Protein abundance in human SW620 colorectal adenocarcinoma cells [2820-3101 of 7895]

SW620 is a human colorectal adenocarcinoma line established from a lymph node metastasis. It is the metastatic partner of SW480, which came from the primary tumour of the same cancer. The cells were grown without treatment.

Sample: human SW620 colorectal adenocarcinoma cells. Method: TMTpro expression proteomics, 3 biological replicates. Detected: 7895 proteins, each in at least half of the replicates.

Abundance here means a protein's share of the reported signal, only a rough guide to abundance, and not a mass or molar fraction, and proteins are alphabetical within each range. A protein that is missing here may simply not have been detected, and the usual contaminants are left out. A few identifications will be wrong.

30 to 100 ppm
ATP-binding cassette sub-family B member 10, mitochondrial (ABCB10); ATP-binding cassette sub-family C member 4 (ABCC4); BRISC complex subunit Abraxas 2 (ABRAXAS2); 3-ketoacyl-CoA thiolase, peroxisomal (ACAA1); Short/branched chain specific acyl-CoA dehydrogenase, mitochondrial (ACADSB); Lysosomal acid phosphatase (ACP2); Guanidino acid hydrolase, mitochondrial (AGMAT); 1-acyl-sn-glycerol-3-phosphate acyltransferase epsilon (AGPAT5); Adenylate kinase 4, mitochondrial (AK4); A-kinase anchor protein 1, mitochondrial (AKAP1); A-kinase anchor protein 13 (AKAP13); Anaphase-promoting complex subunit 5 (ANAPC5); Ankyrin repeat domain-containing protein 54 (ANKRD54); MICOS complex subunit MIC26 (APOO); Serine/threonine-protein kinase A-Raf (ARAF); ADP-ribosylation factor 5 (ARF5); Rho GTPase-activating protein 17 (ARHGAP17); Rho GTPase-activating protein 35 (ARHGAP35); Rho GTPase-activating protein 5 (ARHGAP5); AT-rich interactive domain-containing protein 2 (ARID2); Armadillo repeat-containing protein 6 (ARMC6); Armadillo repeat-containing protein 8 (ARMC8); Arpin (ARPIN); Beta-arrestin-1 (ARRB1); Argininosuccinate lyase (ASL); Activating transcription factor 7-interacting protein 1 (ATF7IP).
Cysteine protease ATG4B (ATG4B); Calcium-transporting ATPase type 2C member 1 (ATP2C1); V-type proton ATPase subunit H (ATP6V1H); BRISC and BRCA1-A complex member 2 (BABAM2); Apoptosis regulator BAX (BAX); B-cell lymphoma/leukemia 10 (BCL10); Vesicle transport protein SEC20 (BNIP1); Lys-63-specific deubiquitinase BRCC36 (BRCC3); BUD13 homolog (BUD13); Splicing factor C9orf78 (C9orf78); Calcium/calmodulin-dependent protein kinase type II subunit delta (CAMK2D); Calmodulin-regulated spectrin-associated protein 3 (CAMSAP3); Caveolin-1 (CAV1); Coiled-coil domain-containing protein 12 (CCDC12); Thyroid transcription factor 1-associated protein 26 (CCDC59); Coiled-coil domain-containing protein 86 (CCDC86); Cyclin-H (CCNH); Vacuolar fusion protein CCZ1 homolog B (CCZ1B); Cyclin-dependent kinase 5 (CDK5); Major centromere autoantigen B (CENPB); MICOS complex subunit MIC25 (CHCHD6); CDGSH iron-sulfur domain-containing protein 2 (CISD2); CCR4-NOT transcription complex subunit 10 (CNOT10); CCR4-NOT transcription complex subunit 9 (CNOT9); COP9 signalosome complex subunit 8 (COPS8); Cytochrome c oxidase subunit 6B1 (COX6B1).
Cytochrome c oxidase subunit 7B, mitochondrial (COX7B); Carnitine O-acetyltransferase (CRAT); Cystatin-B (CSTB); Homeobox protein cut-like 1 (CUX1); Pre-mRNA-splicing factor CWC22 homolog (CWC22); NADH-cytochrome b5 reductase 1 (CYB5R1); Cytochrome P450 20A1 (CYP20A1); Dachshund homolog 1 (DACH1); Dynactin subunit 3 (DCTN3); DDRGK domain-containing protein 1 (DDRGK1); ATP-dependent RNA helicase DDX55 (DDX55); ATP-dependent RNA helicase DHX8 (DHX8); Disks large-associated protein 4 (DLGAP4); DnaJ homolog subfamily A member 4 (DNAJA4); DnaJ homolog subfamily C member 5 (DNAJC5); Dynamin-1 (DNM1); Dipeptidyl peptidase 2 (DPP7); Elongation factor-like GTPase 1 (EFL1); EH domain-binding protein 1 (EHBP1); Elongin-C (ELOC); Endoplasmic reticulum membrane protein complex subunit 7 (EMC7); Epsin-1 (EPN1); Epidermal growth factor receptor substrate 15 (EPS15); Endoplasmic reticulum aminopeptidase 1 (ERAP1); ERI1 exoribonuclease 3 (ERI3); Oxaloacetate tautomerase FAHD1, mitochondrial (FAHD1).
Protein FAM118B (FAM118B); Fanconi anemia group D2 protein (FANCD2); rRNA-processing protein FCF1 homolog (FCF1); Protein farnesyltransferase/geranylgeranyltransferase type-1 subunit alpha (FNTA); Focadhesin (FOCAD); Ferritin heavy chain (FTH1); N-acetylgalactosamine kinase (GALK2); Polypeptide N-acetylgalactosaminyltransferase 2 (GALNT2); Glycine cleavage system H protein, mitochondrial (GCSH); Gem-associated protein 6 (GEMIN6); GDP-L-fucose synthase (GFUS); Guanine nucleotide-binding protein G(q) subunit alpha (GNAQ); Guanine nucleotide-binding protein G(I)/G(S)/G(T) subunit beta-2 (GNB2); Glutathione peroxidase 1 (GPX1); Glutathione peroxidase 2 (GPX2); Transcription initiation factor IIB (GTF2B); General transcription factor 3C polypeptide 3 (GTF3C3); Very-long-chain (3R)-3-hydroxyacyl-CoA dehydratase 2 (HACD2); HCLS1-associated protein X-1 (HAX1); Hepatoma-derived growth factor-related protein 3 (HDGFL3); E3 ubiquitin-protein ligase HECTD1 (HECTD1); HLA class I histocompatibility antigen, A alpha chain (HLA-A); Histone PARylation factor 1 (HPF1); Intraflagellar transport protein 74 homolog (IFT74); Inner centromere protein (INCENP); Integrator complex subunit 4 (INTS4).
Integrator complex subunit 6 (INTS6); Integrator complex subunit 7 (INTS7); Integrator complex subunit 9 (INTS9); Importin-11 (IPO11); Interferon regulatory factor 2-binding protein 2 (IRF2BP2); Isochorismatase domain-containing protein 2 (ISOC2); E3 ubiquitin-protein ligase Itchy homolog (ITCH); Kinesin-like protein KIF15 (KIF15); Kinesin-like protein KIF1B (KIF1B); Kinesin light chain 2 (KLC2); Kinesin light chain 4 (KLC4); Histone-lysine N-methyltransferase 2A (KMT2A); Protein KRI1 homolog (KRI1); Kynurenine--oxoglutarate transaminase 3 (KYAT3); Laminin subunit beta-1 (LAMB1); Lysocardiolipin acyltransferase 1 (LCLAT1); Leucine carboxyl methyltransferase 1 (LCMT1); LEM domain-containing protein 2 (LEMD2); Lysosomal acid lipase/cholesteryl ester hydrolase (LIPA); Protein LLP homolog (LLPH); Leucine zipper protein 1 (LUZP1); Alpha-mannosidase 2 (MAN2A1); MAP7 domain-containing protein 1 (MAP7D1); Microtubule-associated protein RP/EB family member 2 (MAPRE2); Mitochondrial antiviral-signaling protein (MAVS); Mediator of RNA polymerase II transcription subunit 1 (MED1).
Mediator of RNA polymerase II transcription subunit 24 (MED24); Hepatocyte growth factor receptor (MET); Methionine aminopeptidase 1 (METAP1); MAX gene-associated protein (MGA); Calcium uptake protein 1, mitochondrial (MICU1); E3 ubiquitin-protein ligase makorin-2 (MKRN2); Mixed lineage kinase domain-like protein (MLKL); MMS19 nucleotide excision repair protein homolog (MMS19); Large ribosomal subunit protein bL20m (MRPL20); Large ribosomal subunit protein bL27m (MRPL27); Small ribosomal subunit protein uS17m (MRPS17); Small ribosomal subunit protein mS25 (MRPS25); Mitochondrial peptide methionine sulfoxide reductase (MSRA); Poly(A) RNA polymerase, mitochondrial (MTPAP); Methionine synthase reductase (MTRR); Metaxin-2 (MTX2); Nuclear cap-binding protein subunit 3 (NCBP3); SH2/SH3 adapter protein NCK1 (NCK1); NADH dehydrogenase [ubiquinone] iron-sulfur protein 8, mitochondrial (NDUFS8); NFU1 iron-sulfur cluster scaffold homolog, mitochondrial (NFU1); Non-homologous end-joining factor 1 (NHEJ1); Nucleolar complex protein 4 homolog (NOC4L); Nuclear speckle splicing regulatory protein 1 (NSRP1); 5'(3')-deoxyribonucleotidase, cytosolic type (NT5C); NEDD8 ultimate buster 1 (NUB1); Nuclear ubiquitous casein and cyclin-dependent kinase substrate 1 (NUCKS1).
NudC domain-containing protein 2 (NUDCD2); ADP-ribose pyrophosphatase, mitochondrial (NUDT9); Nucleoporin NUP35 (NUP35); Nucleoredoxin (NXN); NTF2-related export protein 2 (NXT2); Inositol polyphosphate 5-phosphatase OCRL (OCRL); Osteoclast-stimulating factor 1 (OSTF1); Protein disulfide-isomerase A5 (PDIA5); PDZ and LIM domain protein 4 (PDLIM4); Histone lysine demethylase PHF8 (PHF8); Pleckstrin homology-like domain family A member 1 (PHLDA1); Phosphatidylinositol 5-phosphate 4-kinase type-2 alpha (PIP4K2A); PITH domain-containing protein 1 (PITHD1); Bifunctional polynucleotide phosphatase/kinase (PNKP); Protein O-glucosyltransferase 2 (POGLUT2); DNA-directed RNA polymerase I subunit RPA49 (POLR1E); Proteasome maturation protein (POMP); Serum paraoxonase/arylesterase 2 (PON2); Periphilin-1 (PPHLN1); Phostensin (PPP1R18); Protein phosphatase 1 regulatory subunit 21 (PPP1R21); Serine/threonine-protein phosphatase 2A 56 kDa regulatory subunit epsilon isoform (PPP2R5E); Serine/threonine-protein phosphatase 4 catalytic subunit (PPP4C); Proline-rich protein PRCC (PRCC); 5'-AMP-activated protein kinase subunit gamma-1 (PRKAG1); Protein arginine N-methyltransferase 7 (PRMT7).
Pre-mRNA-splicing factor 38B (PRPF38B); Phosphoribosyl pyrophosphate synthase-associated protein 1 (PRPSAP1); Peptidyl-tRNA hydrolase 2, mitochondrial (PTRH2); Transcriptional activator protein Pur-alpha (PURA); Queuine tRNA-ribosyltransferase catalytic subunit 1 (QTRT1); Ras-related protein Rab-20 (RAB20); Ras-related protein Rab-22A (RAB22A); Ras-related protein Rab-9A (RAB9A); Ras-related protein Ral-A (RALA); Ral GTPase-activating protein subunit alpha-2 (RALGAPA2); Probable arginine--tRNA ligase, mitochondrial (RARS2); Ras GTPase-activating protein 1 (RASA1); Ribonucleoprotein PTB-binding 1 (RAVER1); RNA-binding protein 12B (RBM12B); RNA-binding protein 6 (RBM6); RAB7A-interacting MON1-CCZ1 complex subunit 1 (RIMOC1); Serine/threonine-protein kinase RIO1 (RIOK1); RNA ligase 1 (RLIG1); Ribonuclease H2 subunit C (RNASEH2C); E3 ubiquitin-protein ligase RNF167 (RNF167); E3 ubiquitin-protein ligase RNF213 (RNF213); mRNA-capping enzyme (RNGTT); Pseudouridylate synthase RPUSD2 (RPUSD2); Arginine/serine-rich coiled-coil protein 2 (RSRC2); RNA 3'-terminal phosphate cyclase (RTCA); Runt-related transcription factor 1 (RUNX1).
Protein SAAL1 (SAAL1); Secretory carrier-associated membrane protein 1 (SCAMP1); Secretory carrier-associated membrane protein 3 (SCAMP3); Scavenger receptor class B member 1 (SCARB1); Serpin B5 (SERPINB5); Splicing factor 3B subunit 4 (SF3B4); Endophilin-B1 (SH3GLB1); SHC-transforming protein 1 (SHC1); Sodium-coupled neutral amino acid transporter 5 (SLC38A5); Metal cation symporter ZIP14 (SLC39A14); Ribosome biogenesis protein SLX9 homolog (SLX9); Structural maintenance of chromosomes protein 5 (SMC5); Synaptosomal-associated protein 29 (SNAP29); U1 small nuclear ribonucleoprotein C (SNRPC); Sorting nexin-27 (SNX27); Sperm-associated antigen 7 (SPAG7); Kunitz-type protease inhibitor 1 (SPINT1); Serine palmitoyltransferase 2 (SPTLC2); Steroid receptor RNA activator 1 (SRA1); Double-stranded RNA-binding protein Staufen homolog 2 (STAU2); Serine/threonine-protein kinase 26 (STK26); Striatin-3 (STRN3); Inactive C-alpha-formylglycine-generating enzyme 2 (SUMF2); Surfeit locus protein 6 (SURF6); Synergin gamma (SYNRG); Transgelin (TAGLN).
Protein TASOR (TASOR); Tubulin-specific chaperone D (TBCD); Transcriptional enhancer factor TEF-1 (TEAD1); Testis-expressed protein 10 (TEX10); Transcription factor AP-4 (TFAP4); Dimethyladenosine transferase 1, mitochondrial (TFB1M); Probable tRNA(His) guanylyltransferase (THG1L); Fructose-2,6-bisphosphatase TIGAR (TIGAR); Transmembrane protein 70, mitochondrial (TMEM70); Thymosin beta-4 (TMSB4X); Thioredoxin-related transmembrane protein 2 (TMX2); Transformer-2 protein homolog alpha (TRA2A); TRAF-type zinc finger domain-containing protein 1 (TRAFD1); Cdc42-interacting protein 4 (TRIP10); tRNA (guanine(37)-N(1))-methyltransferase (TRMT5); Tetraspanin-6 (TSPAN6); Tubulin beta-2B chain (TUBB2B); Tubulin beta-6 chain (TUBB6); Ubiquitin-conjugating enzyme E2 D3 (UBE2D3); Ubiquitin-conjugating enzyme E2 G1 (UBE2G1); Ubiquitin-conjugating enzyme E2 T (UBE2T); Ubiquitin conjugation factor E4 B (UBE4B); Ubiquilin-2 (UBQLN2); Uridine-cytidine kinase 2 (UCK2); RING finger protein unkempt homolog (UNK); Uridine phosphorylase 1 (UPP1).
Ubiquitin carboxyl-terminal hydrolase 19 (USP19); Ubiquitin carboxyl-terminal hydrolase 48 (USP48); U3 small nucleolar RNA-associated protein 25 homolog (UTP25); Protein virilizer homolog (VIRMA); Intermembrane lipid transfer protein VPS13A (VPS13A); Vacuolar protein sorting-associated protein 16 homolog (VPS16); Vacuolar protein sorting-associated protein 26B (VPS26B); Vacuolar protein sorting-associated protein 28 homolog (VPS28); Syndetin (VPS50); Vacuolar protein sorting-associated protein 51 homolog (VPS51); von Willebrand factor A domain-containing protein 8 (VWA8); WASH complex subunit 4 (WASHC4); WD repeat-containing protein 26 (WDR26); pre-mRNA 3' end processing protein WDR33 (WDR33); WD repeat-containing protein 55 (WDR55); WD repeat-containing protein 74 (WDR74); E3 ubiquitin-protein ligase XIAP (XIAP); DNA repair protein complementing XP-C cells (XPC); 3'-5' RNA helicase YTHDC2 (YTHDC2); Zinc finger protein 185 (ZNF185); Zinc finger protein 280C (ZNF280C); Zinc finger protein 609 (ZNF609).